**ONECUT3 (One cut domain family member 3) in Homo sapiens**

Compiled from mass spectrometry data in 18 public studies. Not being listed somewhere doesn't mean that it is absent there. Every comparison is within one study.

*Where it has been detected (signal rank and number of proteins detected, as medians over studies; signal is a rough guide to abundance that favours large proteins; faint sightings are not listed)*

- iPSC-derived neurons	no. 2700 of 6600 (3 studies, 690 to 3300)
- induced neurons	no. 3000 of 7000 (4 studies, 1400 to 5600)
- iPSC-derived cortical neurons	no. 2700 of 4600 (1 study)
- jejunal enteroids	no. 3400 of 6700 (1 study)
- KM12 cells	no. 3700 of 6700 (1 study)
- 1321N1 cells	no. 6000 of 11000 (1 study)
- LS180 cells	no. 6400 of 11000 (1 study)

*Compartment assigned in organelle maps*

- nucleus	iNeurons

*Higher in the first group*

- CB039 (24 h) vs DMSO — human HCT-116 colon cancer cells — 1.5× (n=4)
- PHD2 and GSTP1 double knockout vs control — human HT29 colorectal cancer cells — 1.7× (n=3)
- Ngn2-induced neurons (18 days) vs hiPSCs — human hiPSC-derived Ngn2-induced neurons vs human hiPSCs — quantified only in iN neurons (n=2)
- 9 days of differentiation vs undifferentiated iPSCs — human iPSC-derived NGN2-induced glial-free excitatory neurons (igNeurons) differentiated from iPSCs — quantified only in Day 9 (n=3)
- day 40 neurons vs undifferentiated iPSCs — human iPSC-derived NGN2-induced glial-free excitatory neurons (igNeurons) differentiated from iPSCs — quantified only in Day 40 (n=3)
- day 7 of neuronal induction vs undifferentiated iPSCs — human iPSC-derived cells carrying doxycycline-inducible NGN2, cultured feeder-free — quantified only in Day 7 neurons (n=3)
- day 14 of neuronal induction vs undifferentiated iPSCs — human iPSC-derived cells carrying doxycycline-inducible NGN2, cultured feeder-free — quantified only in Day 14 neurons (n=3)
- day 7 of neuronal differentiation vs undifferentiated iPSCs — human KOLF2.1J iPSCs differentiated into neurons in culture — 9.9× (n=5)
- day 10 of neuronal differentiation vs undifferentiated iPSCs — human KOLF2.1J iPSCs differentiated into neurons in culture — 10× (n=5)
- day 14 of neuronal differentiation vs undifferentiated iPSCs — human KOLF2.1J iPSCs differentiated into neurons in culture — 14× (n=5)
- day 21 of neuronal differentiation vs undifferentiated iPSCs — human KOLF2.1J iPSCs differentiated into neurons in culture — 11× (n=5)
- day 28 of neuronal differentiation vs undifferentiated iPSCs — human KOLF2.1J iPSCs differentiated into neurons in culture — 7.2× (n=5)

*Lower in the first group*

- auxin-induced UPF1 depletion (24 h) vs DMSO — human HCT116 cells with auxin-inducible degron-tagged UPF1 — 1.9× (n=4)
- day 21 vs day 15 of differentiation — human iPSC-derived NGN2-induced glial-free excitatory neurons (igNeurons) differentiated from iPSCs — 1.5× (n=3)
- ATG12 knockout vs wild type — human H9 embryonic stem cell-derived induced neurons at day 20 of differentiation — 1.4× (n=4)
- apical-out suspension culture vs Matrigel culture, both in differentiation medium for 6 days — human jejunal enteroids derived from adult stem cells — 7.1× (n=4)
- compound T (48 h) vs DMSO — human PC3 cells — 1.9× (n=3)

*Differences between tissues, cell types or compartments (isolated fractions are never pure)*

- neurites vs somata, wild-type ZNF804A — Homo sapiens iPSC-derived cortical neurons — 2.4× lower (n=5)